**Neurospora crassa NCU00030 – Endonuclease**

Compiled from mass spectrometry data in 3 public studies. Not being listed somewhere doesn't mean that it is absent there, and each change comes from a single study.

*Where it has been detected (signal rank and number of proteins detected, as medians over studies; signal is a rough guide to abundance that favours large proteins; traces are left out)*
- mycelium | no. 1100 of 3600 (1 study)
- cultured cells | no. 1200 of 3200 (2 studies, 940 to 1500)
- conidia | no. 1400 of 3600 (1 study)